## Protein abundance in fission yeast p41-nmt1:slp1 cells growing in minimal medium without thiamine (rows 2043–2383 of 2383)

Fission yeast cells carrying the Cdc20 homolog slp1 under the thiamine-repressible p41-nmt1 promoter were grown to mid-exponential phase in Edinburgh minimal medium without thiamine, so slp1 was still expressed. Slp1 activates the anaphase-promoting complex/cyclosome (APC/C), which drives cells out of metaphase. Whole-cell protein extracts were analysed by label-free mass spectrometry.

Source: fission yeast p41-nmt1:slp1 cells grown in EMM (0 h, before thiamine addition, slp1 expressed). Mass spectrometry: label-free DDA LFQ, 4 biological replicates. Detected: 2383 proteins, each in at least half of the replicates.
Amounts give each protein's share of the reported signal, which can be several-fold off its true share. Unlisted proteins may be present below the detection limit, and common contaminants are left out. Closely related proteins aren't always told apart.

Large ribosomal subunit protein uL24m (mrpl40): 13 ppm; Uncharacterized protein C16C9.01c (SPAC16C9.01c): 13 ppm; D-amino-acid oxidase (dao1): 13 ppm; Uncharacterized protein C191.01 (SPCC191.01): 13 ppm, seen in 3 of 4; Glucan 1,3-beta-glucosidase 1 (exg1): 13 ppm; Hsp70/Hsp90 co-chaperone cns1 (cns1): 13 ppm; Alpha-1,2-galactosyltransferase gmh3 (gmh3): 12 ppm; Uncharacterized solute carrier family 35 member C320.08 (SPCC320.08): 12 ppm, seen in 3 of 4; Vacuolar protein sorting-associated protein vps901 (vps901): 12 ppm; Uncharacterized protein C24B10.04 (SPCC24B10.04): 12 ppm, seen in 3 of 4; tRNA N6-adenosine threonylcarbamoyltransferase (pgp2): 12 ppm; Pumilio domain-containing protein C6G9.14 (SPAC6G9.14): 12 ppm; Large ribosomal subunit protein mL38 (mrpl35): 12 ppm; Probable UTP--glucose-1-phosphate uridylyltransferase (SPCC794.10): 12 ppm; GTP-binding protein gtr1 (gtr1): 12 ppm; Mitochondrial genome maintenance protein mgm101 (mgm101): 12 ppm, seen in 3 of 4.
Polyadenylate-binding protein 2 (pab2): 12 ppm; Nuclear envelope protein ndc1 (cut11): 12 ppm; RNA binding exosome specificity factor Mmi1 (mmi1): 12 ppm; Uncharacterized oxidoreductase P32A8.02 (SPAP32A8.02): 12 ppm; Vacuolar protein sorting-associated protein 26 (vps26): 12 ppm; Meiotically up-regulated gene 70 protein (mug70): 12 ppm; DNA-directed RNA polymerase II subunit rpb7 (rpb7): 12 ppm; tRNA (guanine-N(7)-)-methyltransferase (trm8): 12 ppm; Ubiquinone biosynthesis monooxygenase COQ6, mitochondrial (coq6): 12 ppm; Large ribosomal subunit protein uL16m (mrpl16): 12 ppm; Ubiquinone biosynthesis protein coq4, mitochondrial (coq4): 12 ppm; Meiotically up-regulated gene 33 protein (mug33): 12 ppm; Vacuolar basic amino acid transporter vsb1 (vsb1): 12 ppm; Small ribosomal subunit protein uS15m (mrps28): 12 ppm; Protein bud22 (bud22): 12 ppm; NADPH-dependent diflavin oxidoreductase 1 (tah18): 12 ppm.
Eisosome protein sle1 (sle1): 12 ppm; Uncharacterized protein C1840.08c (SPCC1840.08c): 12 ppm; Uncharacterized protein C15A10.07 (SPAC15A10.07): 12 ppm; Ribosome assembly protein 3 (rsa3): 12 ppm; Calnexin-independence factor 1 (cif1): 12 ppm; DNA mismatch repair protein msh6 (msh6): 12 ppm, seen in 2 of 4; Translation initiation factor eIF2 assembly protein (cdc123): 12 ppm; Uncharacterized protein C589.03c (SPAC589.03c): 12 ppm; Uncharacterized protein C6G9.01c (SPAC6G9.01c): 12 ppm; MAP kinase kinase kinase win1 (win1): 12 ppm; Carnosine N-methyltransferase (SPBC1778.07): 12 ppm; rRNA-processing protein efg1 (efg1): 11 ppm; Casein kinase I homolog hhp2 (hhp2): 11 ppm; RNA-binding post-transcriptional regulator csx1 (csx1): 11 ppm; Ribosomal RNA-processing protein 14-N (rrp14n): 11 ppm; Cytochrome oxidase assembly protein shy1 (shy1): 11 ppm.
Initiation-specific alpha-1,6-mannosyltransferase (och1): 11 ppm; Transcription initiation factor TFIID subunit 3 (taf3): 11 ppm, seen in 3 of 4; MAP kinase kinase kinase wis4 (wis4): 11 ppm; Ubiquitin-conjugating enzyme E2 8 (ubc8): 11 ppm; Enoyl-[acyl-carrier-protein] reductase, mitochondrial (etr1): 11 ppm, seen in 2 of 4; Uncharacterized protein C1751.04 (SPAC1751.04): 11 ppm; Probable ubiquitin carboxyl-terminal hydrolase 1 (uch1): 11 ppm; Chitobiosyldiphosphodolichol beta-mannosyltransferase (alg1): 11 ppm, seen in 3 of 4; 5-demethoxyubiquinone hydroxylase, mitochondrial (coq7): 11 ppm; Dynamin-like GTPase msp1, mitochondrial (msp1): 11 ppm, seen in 3 of 4; Putative ribosomal recycling factor, mitochondrial (rrf1): 11 ppm; Protein GMH1 homolog (mug16): 11 ppm; Uncharacterized protein C13G6.05c (SPAC13G6.05c): 11 ppm; Uncharacterized protein C57A7.07c (SPAC57A7.07c): 11 ppm; Cullin-3 (cul3): 11 ppm, seen in 3 of 4; Splicing factor U2AF-associated protein 2 (uap2): 11 ppm, seen in 3 of 4.
Protein farnesyltransferase/geranylgeranyltransferase type-1 subunit alpha (cwp1): 11 ppm; Cell polarity protein mod5 (mod5): 11 ppm, seen in 3 of 4; Syntaxin pep12 (pep12): 11 ppm; ATP-dependent zinc metalloprotease YME1 homolog (SPCC965.04c): 11 ppm, seen in 2 of 4; DNA-directed RNA polymerase III subunit rpc31 (rpc31): 11 ppm; Uncharacterized rhomboid protein C19B12.06c (SPAC19B12.06c): 11 ppm, seen in 2 of 4; Inositol phosphosphingolipids phospholipase C (css1): 11 ppm; Uncharacterized protein C2D10.19c (SPBC2D10.19c): 11 ppm; Splicing factor U2AF 23 kDa subunit (SPAP8A3.06): 11 ppm; Glutathione S-transferase omega-like 2 (gto2): 11 ppm; Probable proline-specific permease put4 (put4): 11 ppm, seen in 3 of 4; Large ribosomal subunit protein uL10m (mrp11): 11 ppm, seen in 2 of 4; Uncharacterized protein C24B11.07c (SPAC24B11.07c): 11 ppm, seen in 3 of 4; Nucleolar protein dnt1 (dnt1): 11 ppm; Ubiquitin-conjugating enzyme E2-18 kDa (ubc7): 10 ppm; Uncharacterized protein C57A10.07 (SPAC57A10.07): 10 ppm.
Uncharacterized J domain-containing protein SPAC1071.09c (SPAC1071.09c): 10 ppm; Vacuolar protein-sorting-associated protein 46 (did2): 10 ppm; Small ribosomal subunit protein mS45 (bot1): 10 ppm; Replication factor C subunit 1 (rfc1): 10 ppm; Sorting nexin-41 (snx41): 10 ppm; Probable U3 small nucleolar RNA-associated protein 11 (utp11): 10 ppm, seen in 2 of 4; Pre-mRNA-processing protein prp40 (prp40): 10 ppm; Protein transport protein bet1 (bet1): 10 ppm; Putative uridine kinase C227.14 (SPAC227.14): 10 ppm; Splicing factor rtf2 (rtf2): 10 ppm; Succinate dehydrogenase assembly factor 3, mitochondrial (SPBP23A10.03c): 10 ppm, seen in 2 of 4; U1 snRNP-associated protein usp109 (usp109): 10 ppm; Uncharacterized WD repeat-containing protein C63.06 (SPCC63.06): 10 ppm; Uncharacterized heme-binding protein C330.03c (SPCC330.03c): 10 ppm, seen in 3 of 4; Transcription initiation factor TFIID subunit 11 (taf11): 10 ppm; THO complex subunit Tho3 (THO3): 10 ppm, seen in 3 of 4.
ESCRT-III complex subunit did4 (did4): 10 ppm; Probable 6-phosphofructo-2-kinase C222.13c (SPAC222.13c): 9.9 ppm, seen in 3 of 4; U4/U6 snRNA-associated-splicing factor prp24 (prp24): 9.9 ppm; Probable prefoldin subunit 1 (SPBC1D7.01): 9.9 ppm, seen in 3 of 4; Large ribosomal subunit protein bL17m (mrpl8): 9.8 ppm; Nuclear control of ATPase protein 2 (nca2): 9.8 ppm; Dual specificity phosphatase ibp1 (ibp1): 9.8 ppm, seen in 2 of 4; Protein transport protein sec39 (sec39): 9.7 ppm, seen in 2 of 4; Putative transcription initiation factor TFIID 111 kDa subunit (SPAC2G11.14): 9.6 ppm; Small ribosomal subunit protein mS26 (SPBC19F8.05): 9.6 ppm; Isoamyl acetate-hydrolyzing esterase (iah1): 9.6 ppm; tRNA (guanine(10)-N(2))-methyltransferase (trm11): 9.6 ppm; Mechanosensitive ion channel protein Msy1 (msy1): 9.6 ppm; EKC/KEOPS complex subunit gon7 (gon7): 9.5 ppm, seen in 3 of 4; Uncharacterized protein C18B11.06 (SPAC18B11.06): 9.5 ppm; Uncharacterized protein P8B7.26 (SPBP8B7.26): 9.5 ppm, seen in 3 of 4.
ADP-ribosylation factor 6 (arf6): 9.5 ppm; Small ribosomal subunit protein uS3m (var1): 9.4 ppm, seen in 3 of 4; Cysteine synthase 2 (cys12): 9.4 ppm, seen in 3 of 4; Protoporphyrinogen oxidase (hem14): 9.4 ppm, seen in 3 of 4; Ammonium transporter 1 (amt1): 9.4 ppm; GTP-binding protein gtr2 (gtr2): 9.4 ppm; Transport protein particle subunit trs120 (trs120): 9.2 ppm, seen in 2 of 4; Uncharacterized protein C30D11.14c (SPAC30D11.14c): 9.2 ppm; Vacuolar protein sorting-associated protein 9b (vps902): 9.2 ppm; DNA primase small subunit (spp1): 9.2 ppm; Uncharacterized protein C16E9.15 (SPBC16E9.15): 9.1 ppm, seen in 3 of 4; Pre-mRNA-splicing factor sap61 (sap61): 9.1 ppm; Uncharacterized protein C216.01c (SPBC216.01c): 9.1 ppm; Pterin-4-alpha-carbinolamine dehydratase (omt2): 9 ppm, seen in 3 of 4; NAD(P)H-dependent FMN reductase C4B3.06c (SPCC4B3.06c): 9 ppm; t-SNARE affecting a late Golgi compartment protein 2 (tlg2): 9 ppm, seen in 3 of 4.
Meiotically up-regulated gene 31 protein (mug31): 9 ppm; Nuclear polyadenylated RNA-binding protein nab2 (nab2): 9 ppm; Polyadenylation factor subunit 2 (pfs2): 9 ppm; Pre-mRNA-splicing factor cdc5 (cdc5): 9 ppm; Zinc finger protein bud20 (bud20): 8.9 ppm, seen in 3 of 4; ATP-dependent rRNA helicase spb4 (spb4): 8.9 ppm; J-type co-chaperone jac1, mitochondrial (jac1): 8.9 ppm; Uncharacterized oxidoreductase C2F3.05c (SPAC2F3.05c): 8.8 ppm; Uncharacterized protein C16C4.02c (SPCC16C4.02c): 8.8 ppm; Transport protein particle subunit bet5 (bet5): 8.8 ppm; Uncharacterized exonuclease C637.09 (SPAC637.09): 8.8 ppm, seen in 2 of 4; Protein-lysine N-methyltransferase rrg1 (rrg1): 8.8 ppm; Pre-rRNA-processing protein esf2 (esf2): 8.7 ppm; Pre-rRNA-processing protein ipi1 (ipi1): 8.7 ppm, seen in 3 of 4; Protein OS-9 homolog (yos9): 8.7 ppm; Cationic amino acid transporter 1 (cat1): 8.7 ppm.
Probable Rho-type GTPase-activating protein 4 (rga4): 8.6 ppm; Protein atp11, mitochondrial (atp11): 8.6 ppm, seen in 3 of 4; Serine/threonine-protein kinase ksp1 (ksp1): 8.6 ppm; Nicotinamide riboside kinase (nrk1): 8.5 ppm, seen in 2 of 4; Probable allantoicase (SPAC1F7.09c): 8.5 ppm; Microtubule protein alp7 (alp7): 8.5 ppm; Probable ubiquitin carboxyl-terminal hydrolase 16 (ubp16): 8.4 ppm; Glutathione-specific gamma-glutamylcyclotransferase (SPBC31F10.03): 8.4 ppm, seen in 3 of 4; Uncharacterized protein C13E7.07 (SPBC13E7.07): 8.3 ppm; Vacuolar arginine/histidine antiporter stm1 (stm1): 8.3 ppm; Large ribosomal subunit protein bL28m (mrpl24): 8.2 ppm; Large ribosomal subunit protein mL67 (mhr1): 8.2 ppm; Vacuolar membrane protein pep3 (pep3): 8.2 ppm, seen in 3 of 4; Mitochondrial import receptor subunit tom7 (tom7): 8.2 ppm; Response regulator mcs4 (mcs4): 8.2 ppm; Splicing factor saf5 (saf5): 8.2 ppm.
Serine/threonine-protein kinase plo1 (plo1): 8.1 ppm, seen in 2 of 4; AP-3 complex subunit beta (apl6): 8.1 ppm; Small ribosomal subunit protein mS23 (rsm25): 8 ppm; Ribosome biogenesis protein slx9 (slx9): 7.9 ppm; tRNA-dihydrouridine(20a/20b) synthase [NAD(P)+] (dus4): 7.9 ppm, seen in 2 of 4; Superkiller protein 3 (ski3): 7.9 ppm, seen in 2 of 4; Uncharacterized protein C725.03 (SPBC725.03): 7.9 ppm, seen in 3 of 4; Chitinase-like protein PB1E7.04c (SPAPB1E7.04c): 7.8 ppm; Uncharacterized serine-rich protein C2F12.03c (SPBC2F12.03c): 7.8 ppm; Uncharacterized pyrophosphatase/phosphodiesterase C725.05c (SPBC725.05c): 7.8 ppm; Meiotically up-regulated gene 166 protein (mug166): 7.7 ppm; Protein transport protein sft1 (sft1): 7.7 ppm; INSIG family protein (ins1): 7.7 ppm, seen in 3 of 4; Protein IMPACT homolog (yih1): 7.7 ppm; Large ribosomal subunit protein uL13m (mrpl23): 7.6 ppm, seen in 2 of 4; LTO1 family protein C191.08 (SPCC191.08): 7.6 ppm, seen in 3 of 4.
Large ribosomal subunit protein bL19m (img1): 7.6 ppm, seen in 3 of 4; Probable UDP-N-acetylglucosamine pyrophosphorylase (uap1): 7.6 ppm; Serine/threonine-protein kinase ppk14 (ppk14): 7.6 ppm, seen in 3 of 4; Uncharacterized protein C1F7.10 (SPAC1F7.10): 7.5 ppm; Small ribosomal subunit protein bS1m (mrp51): 7.5 ppm, seen in 3 of 4; DNA-directed RNA polymerase III subunit rpc4 (rpc53): 7.5 ppm, seen in 3 of 4; Diphthine--ammonia ligase (mug71): 7.4 ppm, seen in 2 of 4; Glutathione hydrolase proenzyme 2 (ggt2): 7.4 ppm, seen in 2 of 4; Putative cell agglutination protein SPAPB2C8.01 (SPAPB2C8.01): 7.4 ppm; Myosin regulatory light chain 1 (rlc1): 7.4 ppm; Uncharacterized RING finger protein C6B12.07c (SPAC6B12.07c): 7.3 ppm, seen in 3 of 4; Putative arrestin-related trafficking adapter C2D10.04 (SPBC2D10.04): 7.3 ppm; U1 small nuclear ribonucleoprotein usp102 (usp102): 7.2 ppm; Phospholipid-transporting ATPase accessory subunit mug89 (mug89): 7.2 ppm; Protein rot1 (rot1): 7.2 ppm; Uncharacterized protein CC285.14 (SPCC285.14): 7.2 ppm.
Probable peptidyl-tRNA hydrolase 2 (SPAC19A8.14): 7.2 ppm; Uncharacterized protein C354.04 (SPBC354.04): 7.1 ppm; Inositol phosphorylceramide synthase regulatory subunit kei1 (kei1): 7 ppm; Tyrosine-protein phosphatase CDC14 homolog (clp1): 7 ppm, seen in 3 of 4; Chromatin structure-remodeling complex subunit sfh1 (sfh1): 7 ppm, seen in 3 of 4; INO80 complex subunit 4 (ies4): 7 ppm; Serine/threonine-protein kinase crk1 (crk1): 6.9 ppm, seen in 2 of 4; Inositol-1,4,5-trisphosphate 5-phosphatase 1 (syj1): 6.9 ppm, seen in 2 of 4; Ergosterol biosynthetic protein 28 (erg28): 6.9 ppm; Class E vacuolar protein-sorting machinery protein hse1 (hse1): 6.9 ppm; General alpha-glucoside permease (sut1): 6.9 ppm; tRNA pseudouridine synthase 4 (SPBC11C11.10): 6.8 ppm, seen in 2 of 4; Transcription initiation factor IIF subunit alpha (tfg1): 6.8 ppm, seen in 3 of 4; Fe(2+)/Mn(2+) transporter pcl1 (pcl1): 6.8 ppm, seen in 3 of 4; Frataxin homolog, mitochondrial (SPCC1183.03c): 6.8 ppm, seen in 2 of 4; Transmembrane 9 superfamily protein C1105.08 (SPBC1105.08): 6.8 ppm.
Putative Rho GTPase-activating protein C1565.02c (SPAC1565.02c): 6.8 ppm; Ubiquitin-conjugating enzyme E2 6 (ubc6): 6.7 ppm, seen in 3 of 4; Pre-mRNA-splicing factor cwf5 (cwf5): 6.7 ppm, seen in 3 of 4; tRNA N(3)-methylcytidine methyltransferase trm141 (trm141): 6.6 ppm, seen in 3 of 4; mRNA cleavage and polyadenylation specificity factor complex subunit pta1 (pta1): 6.6 ppm, seen in 2 of 4; Putative RNA polymerase II transcriptional coactivator (SPAC16A10.02): 6.5 ppm; CUE domain-containing protein 3 (cue3): 6.5 ppm, seen in 2 of 4; Putative zinc metalloproteinase C607.06c (SPAC607.06c): 6.4 ppm, seen in 2 of 4; Kinesin-like protein 8 (klp8): 6.4 ppm, seen in 2 of 4; Membrane-bound O-acyltransferase gup1 (gup1): 6.4 ppm; Probable translation initiation factor, mitochondrial (SPBC18E5.13): 6.4 ppm; ATP-dependent (S)-NAD(P)H-hydrate dehydratase (SPCC61.03): 6.3 ppm, seen in 2 of 4; Mitochondrial escape protein 2 (yme2): 6.2 ppm, seen in 3 of 4; Ubiquitin-conjugating enzyme E2 1 (ubc1): 6.2 ppm; Transport protein particle subunit trs31 (trs31): 6.2 ppm; Golgi apyrase (ynd1): 6.2 ppm, seen in 2 of 4.
Uncharacterized protein C4.02c (SPBC4.02c): 6.2 ppm; Ascus wall glucan endo-1,3-beta-D-glucosidase (eng2): 6.2 ppm, seen in 3 of 4; Uncharacterized protein C23D3.17 (SPAC23D3.17): 6.1 ppm, seen in 3 of 4; GRIP domain-containing protein C119.12 (SPBC119.12): 6.1 ppm; PCI domain-containing protein C1105.07c (SPBC1105.07c): 6.1 ppm, seen in 2 of 4; Sad1-interacting factor 3 (sif3): 6 ppm, seen in 3 of 4; Small ribosomal subunit protein uS7m (rsm7): 6 ppm, seen in 3 of 4; Pre-mRNA-processing factor 17 (prp17): 5.9 ppm, seen in 2 of 4; Tubulin-specific chaperone A (alp31): 5.9 ppm, seen in 3 of 4; Uncharacterized cyclin-L1-like protein C1296.05c (SPAC1296.05c): 5.9 ppm, seen in 2 of 4; Suppressor of glycerol defect protein 1 (sgd1): 5.8 ppm; Uncharacterized metal transporter C1020.03 (SPCC1020.03): 5.8 ppm, seen in 3 of 4; FAS1 domain-containing protein mug57 (mug57): 5.8 ppm, seen in 3 of 4; DSC E3 ubiquitin ligase complex subunit 3 (dsc3): 5.8 ppm, seen in 3 of 4; Uncharacterized protein C3F10.08c (SPAC3F10.08c): 5.8 ppm, seen in 3 of 4; UPF0047 protein C4A8.02c (SPAC4A8.02c): 5.8 ppm, seen in 2 of 4.
Uncharacterized protein C607.07c (SPAC607.07c): 5.8 ppm; Large ribosomal subunit protein mL58 (mrpl20): 5.7 ppm; Pre-rRNA-processing protein tsr2 (tsr2): 5.7 ppm; ERAD-associated E3 ubiquitin-protein ligase hrd1 (hrd1): 5.7 ppm, seen in 2 of 4; Structural maintenance of chromosomes protein 4 (cut3): 5.6 ppm, seen in 2 of 4; Uncharacterized protein C29B5.04c (SPBC29B5.04c): 5.6 ppm, seen in 3 of 4; Large ribosomal subunit protein uL22m (mrpl22): 5.5 ppm, seen in 3 of 4; Pre-rRNA-processing protein las1 (las1): 5.5 ppm, seen in 2 of 4; Syntaxin ufe1 (ufe1): 5.4 ppm, seen in 3 of 4; Probable secreted beta-glucosidase PSU1 (psu1): 5.4 ppm; Small ribosomal subunit protein bS16m (mrps16): 5.3 ppm; Uncharacterized protein C25H2.10c (SPBC25H2.10c): 5.3 ppm, seen in 2 of 4; Protein CASP (coy1): 5.3 ppm, seen in 2 of 4; M-phase phosphoprotein 6 homolog (mpp6): 5.3 ppm; RNA polymerase II-associated protein rba50 (rba50): 5.2 ppm, seen in 2 of 4; Uncharacterized membrane protein P31B10.04 (SPCP31B10.04): 5.2 ppm.
Taz1-interacting factor 1 (taf1): 5.2 ppm, seen in 2 of 4; Golgi apparatus membrane protein tvp15 (tvp15): 5.2 ppm, seen in 2 of 4; Ribosomal lysine N-methyltransferase set10 (set10): 5.1 ppm, seen in 3 of 4; Manganese transporter pdt1 (pdt1): 5.1 ppm; Protein pbn1 (pbn1): 5 ppm; Mitosis inducer protein kinase cdr2 (cdr2): 5 ppm, seen in 2 of 4; Condensin complex subunit 2 (cnd2): 5 ppm, seen in 3 of 4; Large ribosomal subunit protein bL31m (tam9): 4.9 ppm, seen in 3 of 4; Meiotic recombination protein rec14 (rec14): 4.8 ppm, seen in 2 of 4; Uncharacterized RING finger protein C2F3.16 (SPAC2F3.16): 4.8 ppm; Uroporphyrinogen-III synthase (ups1): 4.8 ppm; Conserved oligomeric Golgi complex subunit 3 (cog3): 4.8 ppm, seen in 2 of 4; Uncharacterized RING finger protein P8B7.15c (SPBP8B7.15c): 4.8 ppm, seen in 3 of 4; COP9 signalosome complex subunit 1 (csn1): 4.7 ppm, seen in 2 of 4; Postreplication repair E3 ubiquitin-protein ligase rad18 (rhp18): 4.6 ppm, seen in 3 of 4; Putative ATP-dependent RNA helicase ucp12 (ucp12): 4.5 ppm, seen in 2 of 4.
Small ribosomal subunit protein uS8m (mrps8): 4.4 ppm; Putative leucine--tRNA ligase, mitochondrial (SPAC4G8.09): 4.4 ppm; Wtf element wtf14 (wtf14): 4.4 ppm, seen in 2 of 4; Exocyst complex component sec6 (sec6): 4.3 ppm, seen in 2 of 4; Transcriptional regulatory protein rxt3 (rxt3): 4.3 ppm, seen in 2 of 4; Putative aminodeoxychorismate lyase (SPBC19G7.02): 4.3 ppm, seen in 3 of 4; UV-induced protein uvi31 (uvi31): 4.3 ppm, seen in 2 of 4; Signal peptidase complex subunit 2 (spc2): 4.3 ppm, seen in 2 of 4; Imidazoleglycerol-phosphate dehydratase (his5): 4.3 ppm, seen in 2 of 4; Stress-responsive protein 1 (sro1): 4.2 ppm, seen in 3 of 4; Decaprenyl-diphosphate synthase subunit 2 (dlp1): 4.2 ppm, seen in 2 of 4; Uncharacterized protein C736.07c (SPCC736.07c): 4.2 ppm, seen in 2 of 4; ABC1 family protein C10F6.14c (SPAC10F6.14c): 4.2 ppm, seen in 3 of 4; Putative nicotinamide mononucleotide adenylyltransferase (SPAC694.03): 4.2 ppm, seen in 2 of 4; Histone-lysine N-methyltransferase set5 (set5): 4.1 ppm, seen in 3 of 4; CENP-B homolog protein 1 (cbh1): 4.1 ppm, seen in 2 of 4.
Putative tRNA 2'-phosphotransferase (SPAC2C4.12c): 4.1 ppm, seen in 2 of 4; Phospholipase D1 (pld1): 4 ppm, seen in 2 of 4; Triacylglycerol lipase ptl3 (ptl3): 4 ppm, seen in 3 of 4; Cytoplasmic tRNA 2-thiolation protein 2 (ctu2): 4 ppm, seen in 2 of 4; Uncharacterized bolA-like protein C8C9.11 (SPAC8C9.11): 3.9 ppm, seen in 2 of 4; Putative pyridoxal kinase C18.10 (SPCC18.10): 3.7 ppm, seen in 2 of 4; MIP18 family protein C144.16 (SPAC144.16): 3.7 ppm, seen in 2 of 4; Uncharacterized protein C216.04c (SPBC216.04c): 3.7 ppm; Pseudouridylate synthase C18B11.02c (SPAC18B11.02c): 3.6 ppm, seen in 2 of 4; Meiotically up-regulated gene 4 protein (mug4): 3.6 ppm, seen in 2 of 4; [Pyruvate dehydrogenase (acetyl-transferring)] kinase, mitochondrial (pkp1): 3.6 ppm, seen in 2 of 4; Heat shock factor protein (hsf1): 3.5 ppm, seen in 2 of 4; Separin (cut1): 3.3 ppm, seen in 2 of 4; Protein CSN12 homolog (csn12): 3.3 ppm, seen in 3 of 4; NAD-dependent histone deacetylase sir2 (sir2): 3.3 ppm, seen in 2 of 4; Sphingolipid delta(4)-desaturase (dsd1): 3.2 ppm, seen in 2 of 4.
SAGA complex subunit Sus1 (sus1): 3.2 ppm, seen in 2 of 4; ATP-dependent permease MDL1, mitochondrial (mdl1): 3.2 ppm, seen in 2 of 4; Uncharacterized protein C683.02c (SPAC683.02c): 3 ppm, seen in 2 of 4; Uncharacterized protein new2 (new2): 3 ppm, seen in 2 of 4; Ribosomal lysine N-methyltransferase 4 (set13): 3 ppm, seen in 2 of 4; Minichromosome loss protein 1 (mcl1): 3 ppm, seen in 2 of 4; DNA damage tolerance protein rad31 (rad31): 2.9 ppm, seen in 2 of 4; PGA2-homolog C27.01c (SPBC27.01c): 2.9 ppm, seen in 2 of 4; Beta-1,3-galactosyltransferase pvg3 (pvg3): 2.8 ppm, seen in 2 of 4; Ubiquitin-ribosomal protein eL40B fusion protein (uep1/ubi1): 2.8 ppm, seen in 2 of 4; Uncharacterized protein C22H10.11c (SPAC22H10.11c): 2.8 ppm, seen in 2 of 4; Serine/threonine-protein kinase psk1 (psk1): 2.7 ppm, seen in 2 of 4; Putative GTPase-activating protein C1620.12c (SPCC1620.12c): 2.6 ppm, seen in 2 of 4; Protein AF-9 homolog (yaf9): 2.6 ppm, seen in 2 of 4; Verprolin (vrp1): 2.6 ppm, seen in 2 of 4; Mitochondrial inner membrane protein oxa1-2 (oxa102): 2.5 ppm, seen in 2 of 4.
Uncharacterized protein C3A12.08 (SPAC3A12.08): 2.5 ppm, seen in 2 of 4; mRNA-binding protein puf3 (puf3): 2.5 ppm, seen in 2 of 4; Meiosis protein mei2 (mei2): 2.4 ppm, seen in 2 of 4; Probable dolichyl pyrophosphate Man9GlcNAc2 alpha-1,3-glucosyltransferase (alg6): 2.4 ppm, seen in 2 of 4; Uncharacterized protein C664.13 (SPAC664.13): 2.3 ppm, seen in 2 of 4; NEDD8-activating enzyme E1 catalytic subunit (uba3): 2.3 ppm, seen in 2 of 4; Large ribosomal subunit protein uL13C (rpl1603): 2.3 ppm, seen in 2 of 4; DNA polymerase epsilon subunit D (dpb4): 2.1 ppm, seen in 2 of 4; LIM domain-containing protein C4F6.12 (SPBC4F6.12): 2 ppm, seen in 2 of 4; Pre-mRNA-splicing factor cwf2 (cwf2): 2 ppm, seen in 2 of 4; Phosphatidylinositol 4-kinase pik1 (pik1): 2 ppm, seen in 2 of 4; Probable Rho-GTPase-activating protein 6 (rga6): 1.9 ppm, seen in 2 of 4; Guanine nucleotide-binding protein alpha-1 subunit (gpa1): 1.7 ppm, seen in 2 of 4; Uncharacterized membrane protein C6F6.13c (SPAC607.08c): 1.6 ppm, seen in 2 of 4; Uncharacterized protein C162.06c (SPCC162.06c): 1.5 ppm, seen in 2 of 4; Small ribosomal subunit protein bS18m (rsm18): 1.4 ppm, seen in 2 of 4.
UBX domain-containing protein 10 (ucp10): 1.3 ppm, seen in 2 of 4; MBF complex negative regulatory component yox1 (yox1): 1.3 ppm, seen in 2 of 4; Uncharacterized membrane protein C14C4.07 (SPAC14C4.07): 1.2 ppm, seen in 2 of 4; SAGA complex subunit Spt7 (spt7): 0.43 ppm, seen in 2 of 4; Uncharacterized RING finger protein P8B7.23 (SPBP8B7.23): 0.42 ppm, seen in 2 of 4.